# Melibiose

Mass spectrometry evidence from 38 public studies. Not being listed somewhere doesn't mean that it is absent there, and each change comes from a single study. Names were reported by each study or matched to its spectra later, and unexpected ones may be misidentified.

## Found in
liver (Mus musculus); 5 studies
leaf (Arabidopsis thaliana); 2 studies
blood serum (Homo sapiens); 2 studies
seedling (Arabidopsis thaliana); 1 study
inflorescence (Arabidopsis thaliana); 1 study
root (Arabidopsis thaliana); 1 study
blood plasma (Bos taurus); 1 study
uterine fluid (Bos taurus); 1 study
mother bulb (Corydalis yanhusuo); 1 study
son bulb (Corydalis yanhusuo); 1 study
brain (Danio rerio); 1 study
eye (Danio rerio); 1 study
fin (Danio rerio); 1 study
heart (Danio rerio); 1 study
intestine (Danio rerio); 1 study
liver (Danio rerio); 1 study
muscle (Danio rerio); 1 study
blood serum (Danio rerio); 1 study
fruit (Eriobotrya japonica); 1 study
feces (Felis catus); 1 study
fruit (Fragaria x ananassa); 1 study
saliva (Homo sapiens); 1 study
blood plasma (Homo sapiens); 1 study
feces (Homo sapiens with microbial community); 1 study
urine (Homo sapiens); 1 study
feces (Homo sapiens); 1 study
embryo (Hordeum vulgare); 1 study
seed (Lens culinaris); 1 study
fruit (Malus domestica); 1 study
pupa (Megachile rotundata); 1 study
kidney (Mus musculus); 1 study
lung (Mus musculus); 1 study
kidney cortex (Mus musculus); 1 study
cecal contents (Mus musculus with Bacteroides thetaiotaomicron with Clostridium sporogenes with Escherichia coli); 1 study
cecal contents (Mus musculus with Bacteroides thetaiotaomicron with Clostridium sporogenes with Escherichia coli with Clostridioides difficile); 1 study
cecal contents (Mus musculus); 1 study
cecal contents (Mus musculus with Eggerthella lenta); 1 study
large intestine contents (Mus musculus); 1 study
large intestine contents (Mus musculus with Eggerthella lenta); 1 study
small intestine contents (Mus musculus); 1 study
small intestine contents (Mus musculus with Eggerthella lenta); 1 study
heart (Mus musculus); 1 study
feces (Mus musculus); 1 study
feces (Mus musculus with Limosilactobacillus reuteri); 1 study
leaf (Ocimum basilicum); 1 study
whole plant (Oryza sativa); 1 study
leaf (Panicum maximum); 1 study
fruit (Prunus armeniaca); 1 study
acorn (Quercus ilex); 1 study
leaf (Quercus ilex); 1 study
root (Quercus ilex); 1 study
cerebral cortex (Rattus norvegicus); 1 study
fruit (Solanum lycopersicum); 1 study
cultured cells (Streptococcus gordonii); 1 study
cultured cells (Streptococcus mutans); 1 study
cultured cells (Streptococcus oralis); 1 study
wine (Vitis vinifera); 1 study

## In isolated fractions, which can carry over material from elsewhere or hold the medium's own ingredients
egg, polar extract (Apis mellifera); 1 study

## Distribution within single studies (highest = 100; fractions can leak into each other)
Quercus ilex: acorn 100, leaf 32, root 4

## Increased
wild-type C. difficile R20291 infection vs uninfected, in cecal contents of gnotobiotic Swiss Webster mice colonized with B. thetaiotaomicron, C. sporogenes and E. coli: 4-fold (n=4)
wild-type vs toxin-deficient C. difficile R20291 infection, in cecal contents of gnotobiotic Swiss Webster mice colonized with B. thetaiotaomicron, C. sporogenes and E. coli: 3.2-fold (n=5)
clindamycin with placebo (end of 21-day treatment) vs baseline, in feces of healthy adult domestic shorthair research cats: 17-fold (n=4)
nit1 knockout vs wild type, in leaves of soil-grown Arabidopsis thaliana Col-0 plants, 4 weeks old: 1.9-fold (n=6)
elevated temperature (+2 C) vs ambient temperature, 50 days, in leaves of field-grown Panicum maximum plants: 2.9-fold (n=4)
red-eye pupae vs prepupae, in whole pupae of the alfalfa leafcutting bee Megachile rotundata: 3.5-fold (n=20)
late (24 h) vs early (8 h) imbibition at 30°C, in seeds of Lens culinaris cv. Anicia: 17000-fold (n=3)
maturity period vs expansion period, in son bulbs of field-grown Corydalis yanhusuo: 2.4-fold (n=3)

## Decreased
DSS plus GOS and L. reuteri vs DSS alone, in feces of 8-week-old male C57BL/6 mice: 3.2-fold (n=6)
melanized pupae vs red-eye pupae, in whole pupae of the alfalfa leafcutting bee Megachile rotundata: 1.6-fold (n=20)
early imbibition at 30°C (8 h) vs dry seeds, in seeds of Lens culinaris cv. Anicia: 310000-fold (n=3)

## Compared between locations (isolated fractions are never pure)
leaf vs acorn, in Quercus ilex: 2.2-fold lower (n=3)
root vs leaf, in Quercus ilex: 7.9-fold lower (n=3)
son bulb vs mother bulb, expansion period, in Corydalis yanhusuo: 1.8-fold lower (n=3)